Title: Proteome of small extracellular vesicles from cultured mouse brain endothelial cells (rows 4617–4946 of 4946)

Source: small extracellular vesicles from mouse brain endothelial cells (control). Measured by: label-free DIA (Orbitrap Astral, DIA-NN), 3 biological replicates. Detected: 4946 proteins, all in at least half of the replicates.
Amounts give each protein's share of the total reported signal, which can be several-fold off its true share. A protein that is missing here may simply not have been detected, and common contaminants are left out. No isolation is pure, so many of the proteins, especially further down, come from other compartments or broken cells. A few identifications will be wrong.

Rank	Gene name	Protein id	Share (ppm)	Known location
4617	Mtatp8	P03930	1	mitochondrion
4618	Rnf141	Q99MB7	0.99	membrane
4619	Dmxl1	Q6PNC0	0.99	
4620	Bcl2l13	P59017	0.98	mitochondrion
4621	Pex5	O09012	0.98	cytoplasm and cytosol
4622	Cdk7	Q03147	0.98	nucleus and cytoplasm
4623	Hacd3	Q8K2C9	0.98	endoplasmic reticulum
4624	Cbr4	Q91VT4	0.98	mitochondrion
4625	Nudt14	Q9D142	0.96	cytoplasm
4626	Nt5dc1	Q8C5P5	0.95	
4627	Disp1	Q3TDN0	0.95	membrane
4628	Mpdu1	Q9R0Q9	0.95	membrane
4629	Adamts2	Q8C9W3	0.93	secreted and extracellular space
4630	Polr3c	Q9D483	0.92	nucleus
4631	Dop1a	Q8BL99	0.92	Golgi
4632	Lpin3	Q99PI4	0.92	nucleus
4633	Hdac3	O88895	0.92	nucleus and chromosome
4634	Pcsk9	Q80W65	0.91	cytoplasm and secreted
4635	Nme7	Q9QXL8	0.91	cytoplasm and cytoskeleton
4636	Supt4h1a/Supt4h1b	P63271	0.9	nucleus
4637	Slc7a11	Q9WTR6	0.9	cell membrane and cell projection
4638	Wdfy2	Q8BUB4	0.89	endosome and early endosome
4639	Tmem154	Q8C4Q9	0.88	membrane
4640	Dus2	Q9D7B1	0.88	cytoplasm and endoplasmic reticulum
4641	Ubp1	Q811S7	0.88	nucleus
4642	Yipf4	Q8C407	0.87	Golgi
4643	Ncln	Q8VCM8	0.87	endoplasmic reticulum
4644	Haus7	Q8BKT8	0.86	cytoplasm and cytoskeleton
4645	Sema3d	Q8BH34	0.85	secreted
4646	Agpat3	Q9D517	0.85	endoplasmic reticulum and nucleus
4647	Ikbip	Q9DBZ1	0.84	endoplasmic reticulum
4648	Msra	Q9D6Y7	0.84	mitochondrion and cytoplasm
4649	Pbx1	P41778	0.83	nucleus
4650	Ndufa10	Q99LC3	0.82	mitochondrion
4651	Acvr1b	Q61271	0.81	cell membrane
4652	Septin1	P42209	0.79	cytoplasm and cytoskeleton
4653	Sufu	Q9Z0P7	0.78	cytoplasm and nucleus
4654	Elp6	Q8BK75	0.78	cytoplasm and nucleus
4655	Itpkb	B2RXC2	0.77	
4656	Tmem245	B1AZA5	0.77	membrane
4657	Poglut2	Q9JHP7	0.77	endoplasmic reticulum
4658	Aspm	Q8CJ27	0.77	cytoplasm and cytoskeleton
4659	Ptgfrn	Q9WV91	0.76	endoplasmic reticulum and Golgi
4660	Slc19a2	Q9EQN9	0.76	cell membrane
4661	Ppp1r8	Q8R3G1	0.76	nucleus
4662	Lpcat4	Q6NVG1	0.75	endoplasmic reticulum
4663	Isg20	Q9JL16	0.74	nucleus and nucleolus
4664	Ncaph2	Q8BSP2	0.74	nucleus
4665	Abitram	Q80ZQ9	0.73	nucleus and cell projection
4666	Slc26a11	Q80ZD3	0.72	cell membrane and lysosome
4667	Snx16	Q8C080	0.72	early endosome membrane and late endosome membrane
4668	Tbc1d13	Q8R3D1	0.7	membrane and cytoplasm
4669	Cenpe	Q6RT24	0.7	cytoplasm and cytoskeleton
4670	Inpp5f	Q8CDA1	0.69	membrane and clathrin-coated pit
4671	Adissp	Q9D1K7	0.68	secreted
4672	St3gal2	Q11204	0.68	Golgi and secreted
4673	Ankle2	Q6P1H6	0.68	endoplasmic reticulum
4674	Ndufb11	O09111	0.67	mitochondrion
4675	Krr1	Q8BGA5	0.66	nucleus and nucleolus
4676	Btk	P35991	0.66	cytoplasm and cell membrane
4677	Zdhhc8	Q5Y5T5	0.65	Golgi and mitochondrion
4678	Ankrd46	Q8BTZ5	0.65	membrane
4679	Hccs	P53702	0.64	mitochondrion and membrane
4680	Csrp2	P97314	0.64	nucleus
4681	Nova2	A0A1W2P872	0.63	nucleus
4682	Ppp2r2d	Q925E7	0.63	cytoplasm
4683	Itpk1	Q8BYN3	0.61	
4684	Fmn1	Q05860	0.61	nucleus and cytoplasm
4685	Tp53bp1	P70399	0.61	nucleus and chromosome
4686	Akap13	E9Q394	0.61	cytoplasm and cytosol
4687	Rabl6	Q5U3K5	0.59	nucleus and cytoplasm
4688	Gask1b	Q3UPI1	0.59	Golgi
4689	Ube2r2	Q6ZWZ2	0.58	
4690	Larp4b	Q6A0A2	0.58	cytoplasm and cytosol
4691	Cntn4	Q69Z26	0.58	cell membrane and secreted
4692	Arhgef18	Q6P9R4	0.58	cytoplasm and cytoskeleton
4693	Med21	Q9CQ39	0.58	nucleus
4694	Orc4	O88708	0.58	nucleus
4695	Pomp	Q9CQT5	0.58	cytoplasm and cytosol
4696	Gtf3c3	Q3TMP1	0.56	
4697	St6galnac4	Q9R2B6	0.56	Golgi
4698	Cyld	Q80TQ2	0.56	cytoplasm and perinuclear region
4699	Trdmt1	O55055	0.55	cytoplasm
4700	Prmt9	Q3U3W5	0.55	cytoplasm
4701	Dnaaf10	Q8BGF3	0.54	dynein axonemal particle
4702	Gpatch11	Q3UFS4	0.54	chromosome and centromere
4703	Pdcd2	P46718	0.54	nucleus
4704	Fat3	Q8BNA6	0.54	membrane
4705	Ncbp2	Q9CQ49	0.54	nucleus and cytoplasm
4706	Cpeb4	Q7TN98	0.53	cytoplasm and cell projection
4707	Dhx33	Q80VY9	0.53	nucleus and nucleolus
4708	Spry2	Q9QXV8	0.52	cytoplasm and cytoskeleton
4709	Ythdf1	P59326	0.51	cytoplasm and p-body
4710	Rprd1a	Q8VDS4	0.5	nucleus
4711	Dkk3	Q9QUN9	0.49	secreted
4712	Tulp4	Q9JIL5	0.49	cytoplasm
4713	Svep1	A2AVA0	0.49	secreted and nucleus
4714	Prnp	P04925	0.48	cell membrane and Golgi
4715	Aldoart1	A6ZI46	0.48	
4716	Eipr1	Q8K0G5	0.48	Golgi
4717	Smad3	Q8BUN5	0.47	cytoplasm and nucleus
4718	Ihh	P97812	0.47	cell membrane and endoplasmic reticulum
4719	Txlna	Q6PAM1	0.46	
4720	Hsd17b8	P50171	0.46	mitochondrion
4721	Gga3	Q8BMI3	0.46	Golgi and endosome membrane
4722	Efnb2	P52800	0.46	cell membrane and cell junction
4723	Ppp1r11	Q8K1L5	0.45	
4724	Pgs1	Q8BHF7	0.45	mitochondrion
4725	Slc25a1	Q8JZU2	0.45	mitochondrion
4726	Bub1b	Q9Z1S0	0.44	cytoplasm and nucleus
4727	Jun	P05627	0.43	nucleus
4728	Grap	Q9CX99	0.42	membrane and synapse
4729	Rbm43	Q99J64	0.42	
4730	Ccdc85c	E9Q6B2	0.42	cell junction and tight junction
4731	Dxo	O70348	0.41	nucleus
4732	Sptlc1	O35704	0.41	endoplasmic reticulum
4733	Plekhh3	Q8VCE9	0.41	
4734	Aup1	P70295	0.41	endoplasmic reticulum and lipid droplet
4735	Crcp	O35427	0.41	nucleus and cell membrane
4736	Pik3ca	P42337	0.41	
4737	Nfkbia	Q9Z1E3	0.41	cytoplasm and nucleus
4738	Akap8	Q9DBR0	0.4	nucleus and nucleolus
4739	Alpl	P09242	0.39	cell membrane and extracellular vesicle membrane
4740	Msi2	Q920Q6	0.39	cytoplasm
4741	Hoxd10	P28359	0.38	nucleus
4742	Rcn3	Q8BH97	0.38	endoplasmic reticulum
4743	Fbxw8	Q8BIA4	0.38	cytoplasm and perinuclear region
4744	Niban1	Q3UW53	0.38	cytoplasm and membrane
4745	Rpp14	Q9CQH8	0.38	nucleus and nucleolus
4746	Urb1	Q571H0	0.37	nucleus and nucleolus
4747	Tap1	P21958	0.37	endoplasmic reticulum
4748	Sesn2	P58043	0.37	cytoplasm
4749	Arhgef11	Q68FM7	0.36	
4750	Prpf3	Q922U1	0.35	nucleus
4751	Inpp4b	Q6P1Y8	0.34	
4752	Katnb1	Q8BG40	0.33	cytoplasm and cytoskeleton
4753	Pdcd4	Q61823	0.33	nucleus and cytoplasm
4754	Ndfip2	Q91ZP6	0.32	endosome membrane and Golgi
4755	Xrcc5	P27641	0.32	nucleus and nucleolus
4756	Rc3h1	Q4VGL6	0.32	cytoplasm and p-body
4757	Prp4k	Q61136	0.31	nucleus and chromosome
4758	Mtx2	O88441	0.3	mitochondrion
4759	Atp13a3	Q5XF89	0.3	recycling endosome membrane and early endosome membrane
4760	Son	Q9QX47	0.3	nucleus
4761	Adat3	Q6PAT0	0.29	
4762	Irgq	Q8VIM9	0.29	lysosome and cytoplasmic vesicle
4763	Optn	Q8K3K8	0.28	cytoplasm and perinuclear region
4764	Pmvk	Q9D1G2	0.28	cytoplasm and cytosol
4765	Map3k7	Q62073	0.28	cytoplasm and cell membrane
4766	Ppp1r2	Q9DCL8	0.27	
4767	Diablo	Q9JIQ3	0.27	mitochondrion and cytoplasm
4768	St3gal4	Q91Y74	0.26	Golgi
4769	Ube2j1	Q9JJZ4	0.26	endoplasmic reticulum
4770	Casp9	Q8C3Q9	0.26	
4771	Mipep	A6H611	0.25	mitochondrion
4772	Rtp4	Q9ER80	0.25	membrane and cytoplasm
4773	Fads2	Q9Z0R9	0.25	endoplasmic reticulum
4774	Evc	P57680	0.24	cell membrane and cytoplasm
4775	Ergic2	Q9CR89	0.24	endoplasmic reticulum and Golgi
4776	Pcnp	Q6P8I4	0.24	nucleus
4777	Rnf149	Q3U2C5	0.23	membrane
4778	Ceacam1	P31809	0.23	cell membrane and lateral cell membrane
4779	Zc3h7a	E9PWW6	0.23	
4780	Tmem40	Q4FJU9	0.23	membrane
4781	Prxl2b	Q9DB60	0.23	cytoplasm and cytosol
4782	Map3k3	Q61084	0.23	
4783	Iqsec2	Q5DU25	0.22	cytoplasm
4784	Lancl3	Q8CD19	0.21	
4785	Lcp2	Q60787	0.21	cytoplasm
4786	Stard5	Q9EPQ7	0.2	
4787	Polr2g	P62488	0.2	nucleus
4788	Mars2	Q499X9	0.2	mitochondrion
4789	Syngr3	Q8R191	0.2	cytoplasmic vesicle and secretory vesicle
4790	Ptrh1	Q8BW00	0.2	
4791	Zfyve21	Q8VCM3	0.2	cell junction and focal adhesion
4792	Gnl3	Q8CI11	0.2	nucleus and nucleolus
4793	Fndc3a	Q8BX90	0.19	Golgi
4794	Nifk	Q91VE6	0.19	nucleus and nucleolus
4795	Stk11ip	Q3TAA7	0.19	cytoplasm
4796	Pnn	O35691	0.19	nucleus and cell junction
4797	Zmym2	Q9CU65	0.19	nucleus
4798	Ccnl1	Q52KE7	0.19	nucleus and nucleoplasm
4799	Tcaf1	Q8BNE1	0.19	cell membrane
4800	Tprn	A2AI08	0.19	cell projection and stereocilium
4801	Mlf2	Q99KX1	0.18	cytoplasm and nucleus
4802	Yrdc	Q3U5F4	0.18	cytoplasm and mitochondrion
4803	Q9D7E4	Q9D7E4	0.17	
4804	LRWD1	Q8BUI3	0.17	nucleus and chromosome
4805	Taf6	Q62311	0.17	nucleus
4806	Sp3	O70494	0.17	nucleus and pml body
4807	Sfxn1	Q99JR1	0.17	mitochondrion
4808	Khnyn	Q80U38	0.17	
4809	Pop4	Q9CR08	0.16	nucleus and nucleolus
4810	Slc41a1	Q8BJA2	0.16	cell membrane and basolateral cell membrane
4811	Ubr3	Q5U430	0.16	membrane
4812	Fgfr1	P16092	0.16	cell membrane and nucleus
4813	Med11	Q9D8C6	0.16	nucleus
4814	Chmp4c	Q9D7F7	0.15	cytoplasm and cytosol
4815	Gpcpd1	Q8C0L9	0.15	cytoplasm and cytosol
4816	Arhgef5	E9Q7D5	0.15	nucleus and cytoplasm
4817	Fadd	Q61160	0.15	cytoplasm
4818	Ehmt2	Q9Z148	0.15	nucleus and chromosome
4819	Snrpc	Q62241	0.15	nucleus
4820	Mast4	Q811L6	0.15	cytoplasm
4821	Cdc73	Q8JZM7	0.15	nucleus
4822	Sars2	Q9JJL8	0.14	mitochondrion
4823	Bltp3b	A2RSJ4	0.14	cytoplasm and cytosol
4824	Layn	Q8C351	0.14	membrane
4825	Arhgef28	P97433	0.14	cytoplasm and cell membrane
4826	Med13	Q5SWW4	0.14	nucleus
4827	Maff	O54791	0.14	nucleus
4828	Crnkl1	P63154	0.14	nucleus
4829	Sele	Q00690	0.14	cell membrane
4830	Riok2	Q9CQS5	0.14	cytoplasm
4831	Sh3rf1	Q69ZI1	0.14	cytoplasm and perinuclear region
4832	Hsd3b7	Q9EQC1	0.13	endoplasmic reticulum
4833	Lrp8	Q924X6	0.13	cell membrane and secreted
4834	Tab3	Q571K4	0.13	
4835	Lsm14b	Q8CGC4	0.12	cytoplasm and cytoplasmic ribonucleoprotein granule
4836	Thumpd1	Q99J36	0.12	
4837	Nck2	O55033	0.12	cytoplasm and endoplasmic reticulum
4838	Zc3h11a	Q6NZF1	0.12	nucleus
4839	Rps6ka4	Q9Z2B9	0.12	nucleus
4840	Sema6b	O54951	0.12	cell membrane
4841	Nanp	Q9CPT3	0.11	
4842	Znf638	Q61464	0.11	nucleus
4843	Ifi44	Q8BV66	0.11	cytoplasm
4844	Dmap1	Q9JI44	0.11	nucleus and cytoplasm
4845	Brap	Q99MP8	0.11	cytoplasm
4846	Nrcam	Q810U4	0.1	cell membrane and cell projection
4847	Slain2	Q8CI08	0.1	cytoplasm and cytoskeleton
4848	Castor2	Q8CAB8	0.1	cytoplasm and cytosol
4849	Trpm4	Q7TN37	0.097	cell membrane and endoplasmic reticulum
4850	Prag1	Q571I4	0.096	cytoplasm and nucleus
4851	Mrpl4	Q9DCU6	0.091	mitochondrion
4852	Iqcb1	Q8BP00	0.091	cytoplasm and cytoskeleton
4853	Cacul1	Q8R0X2	0.091	
4854	Frem2	Q6NVD0	0.091	cell membrane
4855	Ssbp1	Q9CYR0	0.089	mitochondrion
4856	Chpf	Q6IQX7	0.089	Golgi and cytoplasm
4857	Agfg2	Q80WC7	0.088	
4858	Smo	P56726	0.087	cell membrane and cell projection
4859	Osmr	O70458	0.087	membrane
4860	Med25	Q8VCB2	0.087	nucleus
4861	Rsf1	E9PWW9	0.086	
4862	Limk1	P53668	0.086	cytoplasm and nucleus
4863	Smg7	Q5RJH6	0.085	cytoplasm and nucleus
4864	Bin3	Q9JI08	0.084	cytoplasm and cytoskeleton
4865	Mrpl19	Q9D338	0.083	mitochondrion
4866	Pdlim2	Q8R1G6	0.083	cytoplasm and cytoskeleton
4867	Stk38l	Q7TSE6	0.083	cytoplasm and cytoskeleton
4868	Kcmf1	Q80UY2	0.083	cytoplasm and late endosome
4869	Klhl22	Q99JN2	0.08	cytoplasm and cytosol
4870	Cilp	Q66K08	0.08	secreted and extracellular space
4871	Dalrd3	Q6PJN8	0.079	
4872	Paxbp1	P58501	0.075	nucleus
4873	Wdfy4	E9Q2M9	0.073	early endosome and endoplasmic reticulum
4874	Fer	P70451	0.073	cytoplasm and cytoskeleton
4875	Mier1	Q5UAK0	0.073	nucleus
4876	Sike1	Q9CPR7	0.072	cytoplasm
4877	Itprid2	Q922B9	0.071	cytoplasm
4878	Adprs	Q8CG72	0.071	nucleus and cytoplasm
4879	Med31	Q9CXU1	0.068	nucleus
4880	Armcx2	Q6A058	0.068	mitochondrion
4881	Map6	Q7TSJ2	0.068	cytoplasm and cytoskeleton
4882	Deptor	Q570Y9	0.064	lysosome
4883	Edem2	Q8BJT9	0.063	endoplasmic reticulum
4884	Cstdc4	B2RV77	0.062	
4885	Mrpl23	O35972	0.061	mitochondrion
4886	Q8WUR0	Q8WUR0	0.061	mitochondrion and endoplasmic reticulum
4887	Mmgt1	Q8K273	0.059	endoplasmic reticulum and Golgi
4888	Nbr1	P97432	0.059	cytoplasm and cytoplasmic vesicle
4889	Kdm1b	Q8CIG3	0.059	nucleus and chromosome
4890	Tfip11	Q9ERA6	0.058	cytoplasm and nucleus
4891	Atp8b2	P98199	0.057	cell membrane and endoplasmic reticulum
4892	Entpd6	Q3U0P5	0.055	Golgi and secreted
4893	Sun2	Q8BJS4	0.055	nucleus and endosome membrane
4894	Use1	Q9CQ56	0.054	endoplasmic reticulum
4895	Poglut3	G5E897	0.053	endoplasmic reticulum
4896	Bud23	Q9CY21	0.051	nucleus and nucleoplasm
4897	Alg2	Q9DBE8	0.051	endoplasmic reticulum
4898	Emc10	Q3TAS6	0.05	secreted and endoplasmic reticulum
4899	Mtr	A6H5Y3	0.05	cytoplasm
4900	Kiaa1549	Q68FD9	0.05	membrane and cell projection
4901	Nadsyn1	Q711T7	0.05	
4902	Tap2	P36371	0.048	endoplasmic reticulum
4903	Ercc4	Q9QZD4	0.047	nucleus and chromosome
4904	Kptn	Q8VCX6	0.047	lysosome and cell projection
4905	Rassf2	Q8BMS9	0.046	nucleus and cytoplasm
4906	Wdr54	Q9R0D8	0.042	vesicle and cytoplasm
4907	Aktip	Q64362	0.042	cytoplasm and cell membrane
4908	She	Q8BSD5	0.042	
4909	Dnajc21	E9Q8D0	0.041	cytoplasm and nucleus
4910	Nufip2	Q5F2E7	0.04	nucleus and cytoplasm
4911	Pomgnt2	Q8BW41	0.038	endoplasmic reticulum
4912	Ei24	Q61070	0.037	nucleus and cytoplasm
4913	Pex19	Q8VCI5	0.037	cytoplasm and peroxisome
4914	Pls1	Q3V0K9	0.037	cytoplasm and cell projection
4915	Chrac1	Q9JKP8	0.037	nucleus
4916	Irf2bp2	E9Q1P8	0.036	cytoplasm and nucleus
4917	Dis3l	Q8C0S1	0.035	cytoplasm
4918	Rida	P52760	0.035	cytoplasm and nucleus
4919	Decr2	Q9WV68	0.035	peroxisome
4920	Cry1	P97784	0.033	cytoplasm and nucleus
4921	Rab28	Q99KL7	0.033	cell membrane and cytoplasm
4922	Tubgcp5	Q8BKN5	0.033	cytoplasm and cytoskeleton
4923	Lss	Q8BLN5	0.032	endoplasmic reticulum
4924	Nhsl2	B1AXH1	0.031	
4925	Alg11	Q3TZM9	0.029	endoplasmic reticulum
4926	Nsl1	Q8K305	0.028	nucleus and chromosome
4927	Usp38	Q8BW70	0.027	cytoplasm and nucleus
4928	Hace1	Q3U0D9	0.027	Golgi and cytoplasm
4929	Wapl	Q65Z40	0.026	nucleus and chromosome
4930	Golgb1	E9PVZ8	0.026	
4931	Trip4	Q9QXN3	0.026	nucleus and cytoplasm
4932	S1pr2	P52592	0.025	cell membrane
4933	Ncor2	Q9WU42	0.025	nucleus
4934	Pdcd11	Q6NS46	0.023	nucleus and nucleolus
4935	Galnt17	Q7TT15	0.023	Golgi
4936	Tpx2	A2APB8	0.022	nucleus and cytoplasm
4937	Egfr	Q01279	0.021	cell membrane and endoplasmic reticulum
4938	Cdyl	Q9WTK2	0.021	nucleus and chromosome
4939	Rnf40	Q3U319	0.019	nucleus
4940	Ank1	Q02357	0.019	cytoplasm and cytoskeleton
4941	Atp2c1	Q80XR2	0.018	Golgi
4942	Sgo2a	Q7TSY8	0.018	nucleus and chromosome
4943	Znf326	O88291	0.018	nucleus
4944	Tmtc3	Q8BRH0	0.017	membrane and endoplasmic reticulum
4945	Snw1	Q9CSN1	0.013	nucleus
4946	Syap1	Q9D5V6	0.0091	cytoplasm and perinuclear region